**ZMYND8 – MYND-type zinc finger-containing chromatin reader ZMYND8, Homo sapiens (entries 1 to 237 of 712)**

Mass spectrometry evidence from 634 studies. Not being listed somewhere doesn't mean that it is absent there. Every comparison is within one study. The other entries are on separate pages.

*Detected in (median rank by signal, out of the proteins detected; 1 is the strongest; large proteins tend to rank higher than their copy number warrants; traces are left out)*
- embryoid bodies; no. 390 of 7200 (1 study)
- metastatic pancreatic ductal adenocarcinoma tumor; no. 460 of 7000 (1 study)
- iPSC-derived neural cells; no. 640 of 8300 (1 study)
- iPSC-derived retinal pigment epithelium; no. 720 of 7600 (1 study)
- embryonic stem cells; no. 730 of 7100 (6 studies, 390 to 2200)
- JJN-3 cells; no. 800 of 8400 (1 study)
- K029A cells; no. 740 of 6600 (1 study)
- NCI-H929 cells; no. 860 of 8500 (1 study)
- LM2 cells; no. 830 of 7400 (1 study)
- stem cell-derived cerebral organoids; no. 720 of 5600 (1 study)
- urothelial cells (Homo sapiens with BK polyomavirus); no. 890 of 7500 (1 study)
- fibroblasts (Homo sapiens with Murine respirovirus); no. 880 of 7300 (1 study)
- urothelial cells; no. 910 of 7500 (1 study)
- iPSC-derived neuronal cells; no. 940 of 7600 (1 study)
- giant cell tumor of bone cells; no. 950 of 7000 (1 study)
- BT-20 cells; no. 1000 of 8100 (1 study)
- cancer cell lines; no. 1000 of 7300 (1 study)
- HBLAK cells; no. 610 of 2400 (1 study)
- renal proximal tubular epithelial cells; no. 1100 of 7500 (1 study)
- RC-K8 cells; no. 1100 of 7800 (1 study)
- KBM-7 cells; no. 1100 of 7500 (1 study)
- renal proximal tubular epithelial cells (Homo sapiens with BK polyomavirus); no. 1100 of 7500 (1 study)
- HCCLM3 cells; no. 1000 of 5800 (1 study)
- OCI-Ly1 cells; no. 1200 of 7900 (1 study)
- NALM-6 cells; no. 1200 of 8100 (1 study)
- MCF7 and T47D cells; no. 1200 of 7400 (1 study)
- osteosarcoma cells; no. 1200 of 7100 (1 study)
- N/TERT-1 keratinocytes; no. 1200 of 6900 (1 study)
- ovarian clear cell carcinoma cells; no. 1200 of 6100 (1 study)
- VM-Cub-1 cells; no. 760 of 2400 (1 study)
- fibroblasts (Homo sapiens with Human betaherpesvirus 5); no. 1300 of 6900 (1 study)
- KM12 cells; no. 1300 of 6700 (1 study)
- NCI-H660 cells; no. 1500 of 9500 (1 study)
- SEM cells; no. 1500 of 8100 (1 study)
- bone marrow mesenchymal stem cells; no. 1400 of 7100 (1 study)
- OVCAR-8 cells; no. 1400 of 6600 (1 study)
- A-498 cells; no. 1500 of 7400 (1 study)
- OV231 cells; no. 1500 of 7200 (1 study)
- naive pluripotent stem cells; no. 1200 of 4300 (1 study)
- TIG-3 cells; no. 1500 of 6700 (1 study)
- NB1 cells; no. 1700 of 8300 (2 studies, 830 to 2600)
- fibroblasts; no. 1600 of 7300 (3 studies, 920 to 3700)
- iPSC-derived cardioids; no. 1300 of 4600 (1 study)
- A549 cells (Homo sapiens with Simian adenovirus Y25 with Severe acute respiratory syndrome coronavirus 2); no. 1500 of 6400 (1 study)
- iPS cells; no. 1200 of 3800 (4 studies, 1000 to 2600)
- HT-1080 cells; no. 1800 of 8200 (3 studies, 1400 to 2900)
- Merkel cell carcinoma xenograft tumor (Homo sapiens with Mus musculus); no. 2100 of 11000 (1 study)
- BT-549 cells; no. 1700 of 7000 (3 studies, 1600 to 2500)
- tumor; no. 1600 of 6200 (1 study)
- H9 embryonic stem cells; no. 1400 of 4600 (1 study)
- D283 Med cells; no. 2000 of 9600 (1 study)
- medulloblastoma; no. 1800 of 7700 (2 studies, 1500 to 2000)
- 293T cells (Homo sapiens with Severe acute respiratory syndrome coronavirus 2); no. 1800 of 7600 (1 study)
- 293T cells; no. 1800 of 7600 (1 study)
- induced pluripotent stem cells; no. 1800 of 7300 (16 studies, middle half 1200 to 2000)
- SU.86.86 cells; no. 1800 of 7900 (1 study)
- Huh7 cells (Homo sapiens with MERS coronavirus); no. 1700 of 6900 (1 study)
- SW1710 cells; no. 1000 of 2500 (1 study)
- 1BR3-hTERT cells; no. 1800 of 7400 (1 study)
- mammary xenograft tumor (Homo sapiens with Mus musculus); no. 1900 of 8100 (1 study)
- MEL202 R625G-DEG cells; no. 1900 of 7900 (1 study)
- GSC456 glioblastoma stem cells; no. 1800 of 7000 (1 study)
- ARPE-19 cells; no. 1900 of 8300 (1 study)
- 451Lu cells; no. 1300 of 4000 (1 study)
- monocyte-derived macrophages; no. 1600 of 5500 (2 studies, 1100 to 2100)
- iPSC-derived cardiac cells; no. 1800 of 6800 (1 study)
- HFFF-TERT fibroblasts (Homo sapiens with human cytomegalovirus); no. 1600 of 5800 (1 study)
- MCF-7 cells; no. 1800 of 6500 (18 studies, middle half 970 to 2400)
- Hep3B2.1-7 cells; no. 1800 of 6600 (1 study)
- osteoblasts; no. 1900 of 7100 (1 study)
- KM12L4a cells; no. 1700 of 5600 (1 study)
- medulloblastoma tumor; no. 2100 of 8300 (1 study)
- prostate tumor xenograft; no. 890 of 1500 (1 study)
- Ishikawa cells; no. 1900 of 6800 (1 study)
- PEO1 cells; no. 1800 of 6300 (1 study)
- RS4;11 cells; no. 1800 of 5800 (1 study)
- 1321N1 cells; no. 2400 of 11000 (1 study)
- TT cells; no. 2100 of 8100 (1 study)
- Calu-3 cells (Homo sapiens with Severe acute respiratory syndrome coronavirus 2); no. 2000 of 7400 (3 studies, 2000 to 3000)
- LS1034 cells; no. 2100 of 7900 (1 study)
- A673 cells; no. 1800 of 5900 (2 studies, 460 to 3200)
- SET-2 cells; no. 1900 of 5900 (1 study)
- acute myeloid leukemia cells; no. 1600 of 4300 (1 study)
- decidua; no. 1100 of 1900 (1 study)
- MD55A3 cells; no. 2100 of 7700 (1 study)
- HaCaT cells (Homo sapiens with Human alphaherpesvirus 1); no. 1800 of 5800 (1 study)
- diffuse intrinsic pontine glioma cells; no. 1200 of 2600 (1 study)
- Hs 578T cells; no. 1800 of 5600 (2 studies, 1200 to 2400)
- Huh7 cells (Homo sapiens with Severe acute respiratory syndrome coronavirus 2); no. 1900 of 5900 (2 studies, 1400 to 2300)
- hESC-derived organoids; no. 2100 of 7200 (1 study)
- CD34+ hematopoietic stem/progenitor cells; no. 2000 of 7000 (1 study)
- H1299 cells; no. 2100 of 7300 (3 studies, 1600 to 4900)
- blastocyst; no. 1900 of 5800 (1 study)
- induced neurons; no. 2000 of 6700 (4 studies, 420 to 2900)
- neurons; no. 1900 of 5800 (1 study)
- HEL92.1.7 cells; no. 2000 of 5800 (1 study)
- retinal pigment epithelium; no. 2200 of 7100 (1 study)
- germinal vesicle oocytes; no. 2000 of 6000 (1 study)
- UT-7 cells; no. 2000 of 5900 (1 study)
- HLE-B3 cells; no. 1800 of 4600 (1 study)
- PeTa cells; no. 1600 of 3700 (1 study)
- C-28/I2 cells; no. 1600 of 3800 (1 study)
- SK-MEL-28 cells; no. 2700 of 11000 (1 study)
- iPSC-derived neurons; no. 2100 of 6800 (6 studies, 1100 to 4200)
- NCI-H1568 cells; no. 2200 of 7200 (1 study)
- Ewing sarcoma xenograft tumors (Homo sapiens with Mus musculus); no. 2000 of 5600 (1 study)
- Huh7 cells (Homo sapiens with SARS coronavirus); no. 2100 of 6500 (1 study)
- foreskin fibroblasts; no. 2300 of 7200 (1 study)
- SW1990 cells; no. 2200 of 7000 (1 study)
- iPSC-derived microglia; no. 2100 of 6500 (1 study)
- LP-1 cells; no. 2400 of 8100 (1 study)
- double-positive cells; no. 2000 of 5800 (1 study)
- BeWo b30 cells; no. 1700 of 4000 (1 study)
- pericytes (Homo sapiens with Severe acute respiratory syndrome coronavirus 2); no. 2200 of 6500 (1 study)
- soleus muscle; no. 2000 of 5800 (1 study)
- SNU-423 cells; no. 2200 of 6600 (1 study)
- neural progenitor cells; no. 2300 of 7300 (3 studies, 2100 to 2500)
- Calu-3 cells; no. 2400 of 7400 (2 studies, 1900 to 2900)
- T24 cells; no. 2400 of 7700 (2 studies, 2300 to 2500)
- NT2-D1 cells; no. 1900 of 4800 (1 study)
- A549 cells (Homo sapiens with Influenza A virus); no. 2600 of 8800 (2 studies, 1200 to 4000)
- ME-1 cells; no. 2100 of 5800 (1 study)
- pericytes (Homo sapiens with Human immunodeficiency virus 1 with Severe acute respiratory syndrome coronavirus 2); no. 2300 of 6500 (1 study)
- skin-derived mast cells; no. 1800 of 4100 (1 study)
- KYSE-270 cells; no. 2600 of 8300 (1 study)
- T2 cells; no. 2000 of 4700 (1 study)
- kidney organoids; no. 1800 of 4200 (1 study)
- HPAC cells; no. 2200 of 6100 (1 study)
- EA.hy926 cells; no. 2500 of 7900 (2 studies, 2400 to 2600)
- HepG2 cells; no. 2400 of 7200 (15 studies, middle half 2000 to 2800)
- A549 cells (Homo sapiens with Human adenovirus C serotype 5); no. 2200 of 5600 (1 study)
- 2-cell embryo; no. 2200 of 6100 (1 study)
- gastric cancer cell lines; no. 2500 of 7500 (1 study)
- TEX cells; no. 2400 of 6800 (1 study)
- SK-N-BE(2) cells; no. 2300 of 6600 (2 studies, 2100 to 2600)
- HMC3 cells; no. 2600 of 8100 (2 studies, 2400 to 2800)
- WaGa cells (Homo sapiens with Merkel cell polyomavirus); no. 1900 of 4200 (1 study)
- NB4 cells; no. 2200 of 6000 (1 study)
- LS180 cells; no. 3000 of 11000 (1 study)
- LNCaP cells; no. 2400 of 6600 (3 studies, 2300 to 4500)
- SH-SY5Y cells; no. 2500 of 7500 (12 studies, middle half 2300 to 3100)
- Flp-In T-REx 293 cells; no. 2700 of 8300 (1 study)
- pericytes; no. 2400 of 6500 (1 study)
- Mast97 cells; no. 2800 of 8700 (1 study)
- low-grade serous ovarian carcinoma cell lines; no. 2200 of 5500 (1 study)
- COR-L24 cells; no. 2700 of 8500 (1 study)
- SK-BR-3 cells; no. 2200 of 5700 (2 studies, 2100 to 2400)
- JeKo-1 cells; no. 2200 of 5500 (1 study)
- 2102Ep cells; no. 1700 of 3200 (1 study)
- proximal tubular epithelial cells; no. 2400 of 6400 (1 study)
- lentoid bodies; no. 2800 of 8700 (1 study)
- RCC4 cells; no. 2400 of 6300 (1 study)
- RT-112 cells; no. 1500 of 2600 (1 study)
- NBL-S cells; no. 1900 of 3900 (1 study)
- AsPC-1 cells; no. 2200 of 5300 (2 studies, 2100 to 2300)
- pluripotent stem cells; no. 2300 of 5600 (1 study)
- Caco-2 cells; no. 2400 of 6000 (4 studies, 2100 to 2800)
- MDA-MB-231-LM2 cells; no. 2300 of 5600 (1 study)
- Caco-2 cells (Homo sapiens with Severe acute respiratory syndrome coronavirus 2); no. 2200 of 5100 (4 studies, 2100 to 2800)
- SUM159PT cells; no. 2400 of 6000 (4 studies, 1800 to 3400)
- K562 cells; no. 2400 of 6200 (20 studies, middle half 1800 to 3200)
- iPSC-derived astrocytes (Homo sapiens with JC polyomavirus); no. 2700 of 7600 (1 study)
- HT-29 cells; no. 2800 of 8300 (4 studies, 760 to 4400)
- MAST109 cells; no. 2900 of 8700 (1 study)
- MDA-MB-231 cells; no. 2300 of 5800 (20 studies, middle half 1900 to 2900)
- kidney tubular epithelial cells; no. 2900 of 9200 (1 study)
- iPSC-derived cardiomyocyte differentiation culture; no. 2000 of 4400 (1 study)
- OV81.2 cells; no. 2600 of 7200 (1 study)
- A375 cells; no. 2400 of 6000 (12 studies, middle half 2000 to 2700)
- KG-1 cells; no. 2400 of 6000 (1 study)
- MKL-1 cells (Homo sapiens with Merkel cell polyomavirus); no. 1900 of 3900 (1 study)
- HFFF-TERT fibroblasts; no. 2600 of 6900 (2 studies, 1500 to 3700)
- HAP1 cells; no. 2600 of 7100 (11 studies, middle half 1900 to 3200)
- Kasumi-1 cells; no. 2200 of 5000 (2 studies, 2000 to 2500)
- OPM-2 cells; no. 2800 of 8100 (1 study)
- OCI cells; no. 1700 of 2900 (1 study)
- BE(2)-C cells; no. 2700 of 7400 (1 study)
- HFFF-TERT fibroblasts (Homo sapiens with Vaccinia virus); no. 2600 of 6900 (2 studies, 1400 to 3800)
- urothelial tumoroids; no. 2000 of 3800 (1 study)
- glioblastoma stem cells; no. 1600 of 2500 (1 study)
- RKO cells; no. 2700 of 7000 (5 studies, 1600 to 3600)
- prostate cancer organoids; no. 2700 of 7100 (1 study)
- KCNR cells; no. 3000 of 8700 (1 study)
- glioblastoma cells; no. 2700 of 7200 (3 studies, 2200 to 5400)
- RD cells; no. 2800 of 7700 (2 studies, 2200 to 3400)
- MDA-MB-468 cells; no. 2500 of 6200 (4 studies, 1800 to 2900)
- A549-ACE2 cells; no. 2500 of 6000 (2 studies, 1700 to 3300)
- MM6 cells; no. 2500 of 5900 (1 study)
- HK-2 cells (Homo sapiens with Severe acute respiratory syndrome coronavirus 2); no. 2100 of 4300 (1 study)
- VCaP cells; no. 2600 of 6300 (2 studies, 2000 to 3200)
- hematopoietic stem cells; no. 1900 of 3500 (1 study)
- BT-474 cells; no. 2500 of 5800 (4 studies, 2100 to 3000)
- U937 cells; no. 2600 of 6100 (4 studies, 1600 to 2800)
- urothelial tumor cells; no. 2000 of 3700 (1 study)
- cortical organoids; no. 2300 of 4900 (3 studies, 1200 to 2600)
- MCF10A cells; no. 2800 of 7200 (5 studies, 2300 to 4300)
- colon cancer cells; no. 2600 of 6100 (1 study)
- mesenchymal stem cells; no. 2700 of 6900 (2 studies, 2700 to 2800)
- astrocytes (Homo sapiens with Human immunodeficiency virus 1 with Severe acute respiratory syndrome coronavirus 2); no. 2500 of 5600 (1 study)
- A549-hACE2 cells; no. 2700 of 6700 (1 study)
- A549-hACE2 cells (Homo sapiens with Severe acute respiratory syndrome coronavirus 2); no. 2700 of 6700 (1 study)
- trophectoderm-like cells; no. 3100 of 8600 (1 study)
- HPAF-II cells; no. 2300 of 4900 (1 study)
- VL-17A cells; no. 2600 of 6100 (1 study)
- bladder cancer cell lines; no. 2300 of 4900 (1 study)
- PL-21 cells; no. 2500 of 5700 (1 study)
- A2780 cells; no. 2900 of 7300 (3 studies, 2800 to 4300)
- Ramos cells; no. 2500 of 5500 (2 studies, 2300 to 2700)
- LNCaP AI cells; no. 2800 of 6700 (1 study)
- U1 cells (Homo sapiens with Human immunodeficiency virus 1); no. 2700 of 6400 (1 study)
- PSN1 cells; no. 3200 of 8900 (1 study)
- astrocytes (Homo sapiens with Severe acute respiratory syndrome coronavirus 2); no. 2500 of 5600 (1 study)
- T47D cells; no. 2600 of 5700 (4 studies, 1700 to 3200)
- HEK293 cells; no. 2900 of 7100 (29 studies, middle half 2500 to 4000)
- AMO-1 cells; no. 2500 of 5300 (1 study)
- A549 cells; no. 2900 of 7400 (16 studies, middle half 2100 to 3100)
- MV4-11 cells; no. 2900 of 7000 (4 studies, 2600 to 3600)
- AML cells; no. 2600 of 5700 (3 studies, 2100 to 3200)
- THP-1 cells; no. 2700 of 5900 (12 studies, middle half 2200 to 3100)
- GAMG cells; no. 2900 of 7000 (2 studies, 2200 to 3500)
- SNU-C5 cells; no. 3100 of 8000 (1 study)
- cerebral organoids; no. 2800 of 6500 (6 studies, 1700 to 3400)
- RH36 cells; no. 2300 of 4300 (1 study)
- Panc 10.05 cells; no. 2600 of 5500 (1 study)
- peripheral blood mononuclear cells; no. 2700 of 5900 (3 studies, 2300 to 3300)
- ChiPS4 cells; no. 2200 of 3900 (1 study)
- neuroblastoma cells; no. 2200 of 3800 (1 study)
- OCI-AML3 cells; no. 2700 of 6000 (1 study)
- A549-ACE2 cells (Homo sapiens with Severe acute respiratory syndrome coronavirus 2); no. 2700 of 6000 (2 studies, 1700 to 3700)
- iPSC-derived cortical neurons; no. 2600 of 5500 (2 studies, 2100 to 3100)
- A431 cells; no. 3100 of 8000 (2 studies, 2400 to 3800)
- SK-MEL-147 cells; no. 3100 of 8000 (1 study)
- SNU-C5 cells (Homo sapiens with Escherichia coli); no. 3300 of 9100 (1 study)
- SIG-M5 cells; no. 2700 of 5800 (1 study)
- iPSC-derived macrophages; no. 3400 of 9100 (1 study)
- pelvis bone marrow; no. 2600 of 5500 (1 study)
- H460 cells; no. 2800 of 6500 (1 study)